## I79_012389, 26S protease regulatory subunit 6B in Cricetulus griseus [G3HNP6]

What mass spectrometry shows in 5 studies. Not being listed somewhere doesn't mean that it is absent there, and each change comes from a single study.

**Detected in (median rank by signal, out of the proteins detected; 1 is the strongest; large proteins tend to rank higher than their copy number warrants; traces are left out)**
CHO-K1 cells: rank 500 of 4400 (3 studies, 210 to 640)
CHO-K1GS cells: rank 660 of 4700 (1 study)
V79 cells: rank 620 of 2200 (1 study)

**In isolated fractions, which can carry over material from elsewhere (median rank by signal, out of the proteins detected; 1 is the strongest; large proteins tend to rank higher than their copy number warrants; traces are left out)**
CHO cells, subcellular fractions pooled: rank 350 of 4600 (1 study)